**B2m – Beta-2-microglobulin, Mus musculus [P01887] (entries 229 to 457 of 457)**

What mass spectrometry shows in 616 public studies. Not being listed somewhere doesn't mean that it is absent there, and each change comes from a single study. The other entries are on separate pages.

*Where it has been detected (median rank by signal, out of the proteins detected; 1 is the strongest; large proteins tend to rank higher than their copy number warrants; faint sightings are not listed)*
• mast cells — #3500 of 6600 (1 study)
• late 1-cell embryo — #3100 of 5200 (2 studies, 2800 to 3500)
• spinal cord — #3200 of 5400 (2 studies, 2000 to 4400)
• MIN6 cells — #4000 of 8300 (1 study)
• retina — #3900 of 7700 (1 study)
• hypothalamus — #3500 of 6200 (2 studies, 2900 to 4000)
• thalamus — #4200 of 8800 (1 study)
• prefrontal cortex — #3300 of 5500 (2 studies, 3000 to 3600)
• B16 cells — #3400 of 5600 (1 study)
• striatum — #3200 of 4700 (1 study)
• hippocampal neurons — #4200 of 7300 (2 studies, 3800 to 4500)
• cerebral cortex — #4000 of 6800 (3 studies, 2600 to 4100)
• podocytes — #4700 of 7400 (1 study)
• spermatogonia — #5000 of 7300 (1 study)
• forebrain — #5200 of 7600 (1 study)

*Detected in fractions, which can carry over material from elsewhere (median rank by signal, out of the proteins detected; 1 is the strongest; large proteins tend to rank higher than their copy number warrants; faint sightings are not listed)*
• cancer-associated fibroblasts, culture medium — #15 of 3400 (1 study)
• RAW264.7 cells, culture medium — #10 of 680 (1 study)
• 8661 pancreatic cancer cells, culture medium — #27 of 2600 (1 study)
• 9091 pancreatic cancer cells, culture medium — #35 of 2700 (1 study)
• reprogrammed hepatocytes, culture medium — #28 of 1700 (1 study)
• prostate organoids, culture medium — #12 of 310 (1 study)
• bone marrow, membranes — #71 of 8500 (1 study)
• blood serum, VLDL — #25 of 960 (1 study)
• cytotoxic T cells, culture medium — #26 of 1000 (1 study)
• embryonic fibroblasts, culture medium — #44 of 2300 (2 studies, 9 to 80)
• gonadal white adipocytes, culture medium — #81 of 6900 (1 study)
• blood serum, HDL — #25 of 610 (1 study)
• pancreatic cancer cells, culture medium — #58 of 2800 (1 study)
• keratinocytes, culture medium — #20 of 330 (1 study)
• prostate dorsolateral lobe, extracellular matrix — #39 of 1200 (1 study)
• blood plasma, VLDL — #16 of 170 (1 study)
• dermal fibroblasts, culture medium — #29 of 510 (3 studies, 25 to 120)
• brain endothelial cells, culture medium — #69 of 2000 (1 study)
• astrocytes, culture medium — #100 of 3400 (1 study)
• Tm1 cells, culture medium — #56 of 940 (1 study)
• Melan-a cells, culture medium — #61 of 850 (1 study)
• cytotoxic T cells, extracellular vesicles — #84 of 1500 (1 study)
• induced regulatory T cells, cell surface — #100 of 2400 (1 study)
• cortical cultures, culture medium — #110 of 2500 (1 study)
• bone marrow-derived macrophages, extracellular vesicles — #75 of 830 (1 study)
• pancreatic islets, culture medium — #28 of 110 (1 study)
• blood plasma, extracellular vesicles — #94 of 1200 (2 studies, 93 to 94)
• GT1-7 cells, light organelle pellet — #180 of 3500 (1 study)
• blood serum, chylomicrons — #55 of 320 (1 study)
• GT1-7 cells, mitochondria — #190 of 3400 (1 study)
• blood serum, depleted of abundant proteins — #95 of 740 (5 studies, 23 to 360)
• Engelbreth-Holm-Swarm sarcoma, extracellular matrix — #150 of 1600 (1 study)
• cortical cultures, culture medium (Mus musculus with Human alphaherpesvirus 1) — #210 of 2600 (1 study)
• heart, amyloid fibrils — #76 of 310 (1 study)
• cerebrospinal fluid, depleted of abundant proteins — #65 of 220 (1 study)
• bone marrow-derived dendritic cells, phagosomes — #210 of 2300 (1 study)
• hepatocytes, culture medium — #170 of 1400 (1 study)
• fibroblasts, culture medium — #210 of 1900 (2 studies, 15 to 410)
• RAW264.7 cells, extracellular vesicles — #150 of 930 (1 study)
• RAW264.7 cells, exosomes — #140 of 790 (1 study)
• pancreatic cancer cell lines, culture medium — #140 of 650 (1 study)
• brain endothelial cells, extracellular vesicles — #410 of 4900 (1 study)
• bone marrow neutrophils, neutrophil extracellular traps — #400 of 4600 (1 study)
• K7M2 cells, extracellular vesicles — #160 of 700 (1 study)
• bone marrow neutrophils, neutrophil extracellular traps (Mus musculus with SFTS virus) — #400 of 4200 (1 study)
• lung, nuclear extract — #540 of 7400 (1 study)
• brain, peptide fraction (molecular weight cut-off filtrate) — #160 of 630 (1 study)
• RAW264.7 cells, phagosomes — #340 of 2800 (1 study)
• bone marrow-derived macrophages, phagosomes — #310 of 2100 (1 study)
• bone marrow c-Kit+ cells, culture medium — #230 of 1000 (1 study)
• adipocytes, extracellular vesicles — #300 of 1800 (1 study)
• primary hepatocytes, culture medium — #380 of 2900 (1 study)
• 3T3-J2 fibroblasts, culture medium — #240 of 1100 (1 study)
• brown adipocytes, mitochondria — #420 of 3200 (1 study)
• bone marrow-derived macrophages, culture medium — #270 of 1200 (1 study)
• kidney, nuclear extract — #780 of 7200 (1 study)
• liver, nuclear extract — #740 of 6500 (1 study)
• small intestinal epithelial cells, membranes — #760 of 6400 (1 study)
• C2C12 myotubes, culture medium — #350 of 1200 (1 study)
• E0771 LM2 cells, plasma membrane — #580 of 3300 (1 study)
• lung, extracellular vesicles — #520 of 2600 (1 study)
• J774 macrophages, light membranes — #580 of 3100 (1 study)
• liver, mitochondria — #520 of 2400 (3 studies, 360 to 580)
• hepatic stellate cells, membranes — #690 of 3900 (1 study)
• brain microvessels, microvascular fragments — #1100 of 9100 (1 study)
• primary hepatocytes, insoluble fraction — #550 of 2200 (1 study)
• heart, membranes — #620 of 2700 (1 study)
• bone marrow, cytoplasm — #1000 of 7300 (1 study)
• MH-S cells, extracellular vesicles — #930 of 4300 (1 study)
• liver, membranes — #870 of 3500 (1 study)
• T-cell blasts, T-cell immunological synaptosomes — #900 of 3300 (1 study)
• hepatic stellate cells, cytosol — #890 of 3100 (1 study)
• liver, cytoplasm — #1500 of 6600 (1 study)

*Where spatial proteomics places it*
• plasma membrane — liver

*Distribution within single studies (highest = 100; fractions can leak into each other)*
• lung 100, spleen 33, thymus 8, kidney 7
• late 2-cell embryo 100, 4-cell embryo 70, late 1-cell embryo 69, MII oocytes 54, down to morula 22
• tendon 100, muscle-tendon junction 45, skeletal muscle 41
• liver 100, kidney 48, brain 15
• subcutaneous white adipose tissue 100, gonadal adipose tissue 83, lung 48, liver 30, down to small intestine 2
• sciatic nerve 100, dorsal root ganglion 36, paw skin 18, dorsal spinal cord 15

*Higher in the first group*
• low-quality vs standard-quality feeder layer, medium at 16 h — conditioned medium of lethally irradiated mouse 3T3-J2 fibroblast feeder cells — 2.1x (n=3)
• Lactobacillus reuteri lysate vs untreated, day 8 of differentiation — 3T3-L1 adipocytes differentiated in culture — 1.5x (n=4)
• obese vs lean mice, ultracentrifugation-isolated AdEVs — adipocyte-derived extracellular vesicles from epididymal white adipose tissue of male C57BL/6J mice, isolated by ultracentrifugation — 2.1x (n=4)
• obese vs lean mice, SEC-isolated AdEVs — adipocyte-derived extracellular vesicles from epididymal white adipose tissue of male C57BL/6J mice, isolated by size-exclusion chromatography — 2x (n=4)
• day 17 vs day 15 — amniotic fluid of mouse fetuses — 2.8x (n=3)
• high-fat diet vs normal chow diet — aorta arch of adult male Ldlr-/- mice — 1.7x (n=5)
• high-fat diet vs chow diet, both without exercise — blood plasma of male C57BL/6J mice — 1.7x (n=11)
• methyl beta-cyclodextrin (24 h) vs vehicle — membrane fraction of bone marrow cells from INR leukemic mice cultured ex vivo — 2x (n=3)
• LPS (24 h) vs untreated, wild type — bone marrow-derived macrophages from mice — 2.9x (n=3)
• LPS (48 h) vs untreated, wild type — bone marrow-derived macrophages from mice — 3x (n=3)
• M1 polarisation vs M0, wild-type macrophages — conditioned medium (secretome) of cultured wild-type mouse bone marrow-derived macrophages — 3.8x (n=4)
• M1 polarisation vs M0, c-Rel knockout macrophages — conditioned medium (secretome) of cultured c-Rel knockout mouse bone marrow-derived macrophages — 2.6x (n=4)
• LPS (10 ng/ml, 24 h) vs untreated — bone marrow-derived macrophages differentiated in vitro with M-CSF from C57BL/6J mice — 2.8x (n=4)
• LPS vs vehicle — brains of adult mice — 2.1x (n=5)
• Emc3 knockout vs floxed control — brown adipose tissue of mice — 1.7x (n=3)
• insulin (10 nM, 6 h) vs untreated — conditioned serum-free medium of differentiated C2C12 myotubes — 2.5x (n=5)
• AGN192403 vs vehicle — anti-CD3-activated CD8 T cells from spleens of OT-I/Cas9 mice, expanded in culture — 1.7x (n=3)
• A30P alpha-synuclein transgenic vs wild type, at 18 months of age — cerebrospinal fluid of mice — 2.6x (n=6)
• 18 months vs 3 months of age, A30P transgenic — cerebrospinal fluid of mice — 3.5x (n=6)
• DSS colitis day 10 vs healthy — decellularized extracellular matrix of colon from mice — 1.8x (n=5)
• wild-type C. rodentium-attached cells (6 dpi) vs uninfected — EpCAM+ colonic epithelial cells sorted from distal colon of C57BL/6 mice — 1.5x (n=3)
• treated vs untreated — distal colon of mice — 2x (n=8)
• CYLD-deficient vs wild-type, day 3 of reprogramming — mouse embryonic fibroblasts and early iPSC colonies during reprogramming with Yamanaka factors — 3x (n=3)
• CYLD-deficient vs wild-type, day 4 of reprogramming — mouse embryonic fibroblasts and early iPSC colonies during reprogramming with Yamanaka factors — 2x (n=3)
• Clpp knockout vs control, both with non-targeting siRNA — immortalized mouse embryonic fibroblasts — 1.6x (n=3)
• 6-AN/Cys@ZIF-8 (24 h) vs untreated — mouse Hepa1-6 hepatoma cells — 1.8x (n=4)
• Lrrc58 siRNA B vs scramble siRNA — primary hepatocytes isolated from mouse liver, cultured — 1.3x (n=5)
• 5xFAD vs wild type — hippocampus of mice — 1.5x (n=6)
• Tg-SwDI vs wild type, both placebo treated — hippocampus of female mice — 1.8x (n=4)
• LPS (24 h) vs untreated, in wild type cells — immortalized adult-derived mouse microglial (IMG) cells — 2.2x (n=3)
• Pam3CSK4 priming then transfected Kdo2-lipid A vs untreated — immortalized bone-marrow-derived macrophages from mice — 2.5x (n=3)
• LPS (6 h) vs untreated, in MARCKS knockout cells — immortalized mouse macrophages with CRISPR MARCKS knockout — 1.7x (n=3)
• LPS (24 h) vs untreated, in MARCKS knockout cells — immortalized mouse macrophages with CRISPR MARCKS knockout — 1.6x (n=3)
• wild-type Citrobacter rodentium infection vs uninfected — intestinal epithelial cells isolated from the colon of mice — 1.8x (n=2)
• infection with Citrobacter rodentium lacking Map and EspF vs uninfected — intestinal epithelial cells isolated from the colon of mice — 1.8x (n=2)
• differentiated enterocyte-like state (Wnt inhibition with IWP-2) vs crypt-like state (Wnt stimulation with CHIR99021) — mini-gut organoids grown from mouse Lgr5+ intestinal stem cells in Matrigel — 1.9x (n=3)
• differentiated (Wnt inhibition, IWP-2) vs crypt-like (Wnt stimulation, CHIR99021) — mini-gut organoids grown in Matrigel from mouse Lgr5+ intestinal stem cells — 1.9x (n=3)
• 4 weeks vs 1 week of age — kidney of C57BL/6J mice — 1.5x (n=10)
• sepsis-associated acute kidney injury vs sepsis without kidney injury, both 24 h after LPS — kidney of adult male C57BL/6 mice — 1.6x (n=6)
• AML1-ETO-driven vs MLL-AF9-driven leukemia — leukemia stem cell-enriched GFP+Kit+ bone marrow cells from mice transplanted with LSK cells transduced with an oncogene — 2x (n=4)
• Slc6a6 (TauT) knockout vs wild type — Lin-negative leukemia stem cells sorted from spleens of leukemic mice — 1.6x (n=5)
• hepatocyte-specific Atg7 knockout vs control — cytoplasmic fraction of livers from 3-month-old C57BL/6 mice — 1.8x
• LPS vs saline control — lung of adult male C57BL/6 mice — 1.9x (n=3)
• LPS plus insulin vs saline control — lung of adult male C57BL/6 mice — 1.8x (n=3)
• Neisseria OMVs (50 µg/mL, 24 h) vs PBS — mouse macrophages in culture — 1.9x (n=3)
• Ba-EVs (periodontitis model) vs control EVs — extracellular vesicles from mouse macrophage cultures — 2.7x (n=3)
• LPS (100 ng/ml, 24 h) vs untrained — macrophages differentiated in culture from mouse Hoxb8 progenitors with M-CSF — 2.5x (n=4)
• poly(I:C) (10 µg/ml, 24 h) vs untrained — macrophages differentiated in culture from mouse Hoxb8 progenitors with M-CSF — 3.3x (n=4)
• IL-4 vs untreated — cultured primary mouse mast cells — 1.9x (n=4)
• IgE and IL-4 vs untreated — cultured primary mouse mast cells — 2.7x (n=4)
• IgE and IL-33 vs untreated — cultured primary mouse mast cells — 2.2x (n=4)
• IL-4 and IL-33 vs untreated — cultured primary mouse mast cells — 5.1x (n=4)
• IgE, IL-4 and IL-33 vs untreated — cultured primary mouse mast cells — 5.3x (n=4)
• human P301L tau AAV vs control AAV, without prior alcohol — FACS-sorted microglia from brains of adult C57BL/6 mice — 1.9x (n=15)
• CpG vs mock — MutuDC dendritic cell line from mouse — 1.9x (n=3)
• valinomycin vs vehicle — mouse NIH-3T3 fibroblasts — 4.8x (n=3)
• cerulein-induced acute pancreatitis vs sham — pancreas of mice — 2.2x (n=6)
• beta-cell Vps41 knockout vs floxed control — pancreatic islets of female mice — 5.1x (n=3)
• IFN-γ and LPS (24 h) vs untreated — mouse RAW264.7 macrophage cell line — 2.2x (n=3, technical repeats)
• IFN-γ activation vs resting — phagosomes isolated from RAW264.7 mouse macrophages — 3.8x (n=3)
• LPS vs untreated, in ROSA control knockout cells — RAW264.7-Dox-Cas9 mouse macrophage cells with Cas9 induced by doxycycline — 1.9x (n=3)
• Pkp2 conditional knockout vs control — right ventricle of mice — 1.3x (n=5)
• 14-week-old vs 4-week-old females — sciatic nerve of C57BL/6J mice — 1.6x (n=3)
• skin incision vs sham — skin of mice — 1.8x (n=3)
• zygotene vs leptotene spermatocytes — sorted male germ cells from mouse testis — 4.9x (n=3)
• early pachytene vs zygotene spermatocytes — sorted male germ cells from mouse testis — 4.8x (n=3)
• 4 weeks vs 1 week of age — spleen of C57BL/6J mice — 2.8x (n=10)
• smooth muscle-specific LRP1 knockout vs wild type — superior mesenteric artery of 14-week-old mice — 8.5x (n=4)
• corneal abrasion (18 h) vs basal, in Pax6+/+ mice — tears of adult female mice — 2x (n=5)
• corneal abrasion (18 h) vs basal, in Pax6+/- mutant mice — tears of adult female mice — 4.1x (n=5)
• proximal tubule megalin deletion vs Cre-negative control, before cardiac arrest and CPR — 24 h urine collections from adult LRP2(fl/fl);apoE-Cre mice — 11x (n=2)
• IL-1β and IL-23 (psoriatic) vs IL-7 alone (homeostatic) — in vitro-expanded IL-17-producing γδ T cells from mouse lymph nodes — 1.8x (n=12)

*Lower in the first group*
• 50 uM H2O2 for 12 h vs untreated — mouse 661W photoreceptor-derived cells — 1.3x (n=3)
• 8-cell embryo vs 4-cell embryo — mouse oocytes and preimplantation embryos — 1.5x (n=3)
• trametinib plus nintedanib (3 days) vs untreated — secreted proteins in concentrated culture supernatant of mouse 9091 pancreatic cancer cells — 2.7x (n=3)
• trametinib plus nintedanib (7 days) vs untreated — secreted proteins in concentrated culture supernatant of mouse 9091 pancreatic cancer cells — 5.2x (n=3)
• LPS + IL-4 stimulation vs naive — primary B cells from mouse lymph nodes, activated in culture — 2.3x (n=3)
• activated vs naive — primary B cells from mouse lymph nodes — quantified only in Naive (n=3)
• LPS and IL-4 (24 h) vs naive — CD19+ B cells sorted from lymph nodes of adult C57BL/6 mice — 1.9x (n=3)
• anti-CD40 (40 h) vs naive — B cells purified from lymph nodes of adult C57BL/6 mice — 2x (n=3)
• anti-IgM (40 h) vs naive — B cells purified from lymph nodes of adult C57BL/6 mice — 2x (n=3)
• anti-IgM + anti-CD40 (40 h) vs naive — B cells purified from lymph nodes of adult C57BL/6 mice — 1.5x (n=3)
• anti-IgM + anti-CD40 + IL-4 (40 h) vs naive — B cells purified from lymph nodes of adult C57BL/6 mice — 1.7x (n=3)
• anti-IgM + IL-4 (40 h) vs naive — B cells purified from lymph nodes of adult C57BL/6 mice — 1.9x (n=3)
• Candida albicans infection vs naive, in wild-type mice — blood plasma of C57BL/6J wild-type mice — 1.7x (n=6)
• Candida albicans infection vs naive, in TCRα-deficient mice — blood plasma of TCRα-deficient mice — 1.5x (n=6)
• yeast infection (72 h) vs naive, in wild-type mice — blood plasma of 8-week-old C57BL/6J wild-type mice — 1.6x (n=6)
• yeast infection (72 h) vs naive, in TCRα-knockout mice — blood plasma of 8-week-old TCRα-knockout mice — 1.5x (n=6)
• malaria-associated ARDS at 7 days post-infection vs uninfected control — serum of adult male DBA/2 mice — 1.7x (n=4)
• malaria-associated ARDS at 7 days post-infection vs uninfected control — TCA/acetone-precipitated serum of adult male DBA/2 mice — 2.1x (n=4)
• malaria-associated ARDS at 9 days post-infection vs uninfected control — TCA/acetone-precipitated serum of adult male DBA/2 mice — 1.6x (n=4)
• CD3/CD28 stimulation for 48 h vs not stimulated, Foxk1 knockout — CD8+ T cells from wild-type mice — 1.8x (n=4)
• pexidartinib (PLX3397) microglia depletion vs untreated control — cerebrospinal fluid of 3-month-old C57BL/6J mice — 1.7x (n=9)
• cycloheximide vs none, during 4.5 h anti-CD3 restimulation, wild type — in vitro activated cytotoxic T lymphocytes from mouse, maintained in IL-2 — 2.2x (n=4)
• cycloheximide vs none, during 4.5 h anti-CD3 restimulation, Usp30 knockout — in vitro activated cytotoxic T lymphocytes from mouse, maintained in IL-2 — 1.9x (n=4)
• Lonp1 siRNA knockdown vs non-targeting siRNA, both in Clpp knockout cells — immortalized mouse embryonic fibroblasts — 1.6x (n=3)
• medium from Atg7 knockout adipocytes vs medium from wild type adipocytes, both on high-fat diet — medium conditioned for 24 h by gonadal white adipose tissue adipocytes from high-fat-diet-fed mice — 7.8x (n=4)
• cardiac-specific Cox10 knockout vs wild type — heart of young mice — 1.5x (n=5)
• Kras G12D induction (doxycycline 24 h) vs uninduced — mouse iKras pancreatic ductal adenocarcinoma cells — 2.1x (n=2)
• high-fat diet alternating with ketogenic diet vs high-fat diet alone — liver of adult male C57BL/6J mice — 1.9x (n=2)
• 32 °C vs 37 °C, both in 350 mOsm/l medium — quiescent primary lung fibroblasts from mice, grown to confluence in culture — 1.4x (n=2)
• low arginine vs normal arginine medium, both with DMSO — mouse MBEC4 brain microvascular endothelial cells — 2.1x (n=3)
• low arginine vs normal arginine medium, both with GCN2iB — mouse MBEC4 brain microvascular endothelial cells — 2x (n=3)
• Tmed6 knockdown vs control — mouse MIN6 pancreatic beta-cells — 1.6x (n=4)
• morula vs 8-cell embryo — mouse oocytes and preimplantation embryos — 2x (n=3)
• 24 h activation with anti-CD3/CD28 vs resting, young mice — naive CD4+ T cells purified from spleens of mice — 2.2x (n=3)
• repeated LPS stimulation (LPS-tolerant) vs untreated — serum-free culture medium (secretome) of mouse RAW264.7 macrophages — 2.5x (n=4)
• repeated LPS stimulation (LPS-tolerant) vs single LPS stimulation — serum-free culture medium (secretome) of mouse RAW264.7 macrophages — 2.9x (n=4)
• fluvastatin pre-treatment vs none, both LPS + IL-4 in normal medium — splenic B cells from adult C57BL/6J mice — 1.6x (n=4)
• activated (CD11a-positive) vs control (CD11a-negative) CD4+ T cells, in wild-type mice — flow-sorted splenic CD4+ T cells from Plasmodium chabaudi-infected mice at day 6 of infection — 1.7x (n=3)
• female vs male, in young mice — tear fluid of C57BL/6 mice — 12x (n=9)
• female vs male, in aged mice — tear fluid of C57BL/6 mice — 3.8x (n=9)

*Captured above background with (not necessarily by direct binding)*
• biotin added vs no biotin, after yeast cell uptake — streptavidin pull-downs from mouse MuTuDC dendritic cells expressing TurboID-IRAP — 63x (n=4)

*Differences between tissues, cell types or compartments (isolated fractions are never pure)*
• brain capillary fraction vs whole brain lysate — Mus musculus — 12x higher (n=4)
• GFP-positive interneurons vs GFP-negative cells, both from sham mice — Mus musculus — quantified only in Sham GFP- (n=6)
• dorsal spinal cord vs dorsal root ganglia — Mus musculus — 2.5x lower (n=6)
• heart vs skeletal muscle — Mus musculus — 2.1x lower (n=4)
• kidney vs brain — Mus musculus — 3.1x higher (n=2)
• Lgr5-high cells vs Lgr5-low cells — Mus musculus — 1.7x lower (n=12)
• liver vs brain — Mus musculus — 6.4x higher (n=2)
• lung vs kidney — Mus musculus — 13x higher (n=3)
• lung vs liver — Mus musculus membranes — quantified only in Liver untreated (n=3)
• lung vs liver, ZT7 — Mus musculus nuclear extract — 2.8x higher (n=3)
• pDC vs cDC1 — Mus musculus — 3x lower (n=4)
• pDC vs cDC2 — Mus musculus — 6.1x higher (n=4)
• podocytes vs endothelial cells — Mus musculus — 4.6x lower (n=5)
• epithelial cell-enriched fraction vs whole jejunum tissue — Mus musculus — 1.8x higher (n=9)
• TIS vs parental cell lysate — Mus musculus T-cell blasts — 11x higher (n=3)
• exosomes vs parental cell lysate — Mus musculus T-cell blasts — 9.8x higher (n=3)
• TIS vs parental cell lysate — Mus musculus T-cell blasts — 15x higher (n=3)
• exosomes vs parental cell lysate — Mus musculus T-cell blasts — 5.1x higher (n=3)
• tendon vs central muscle — soleus muscle of mice, dissected into parts — 2.5x higher (n=4)
• tendon vs muscle-tendon junction — soleus muscle of mice, dissected into parts — 2x higher (n=4)
• thymus vs spleen — Mus musculus — 4.9x lower (n=3)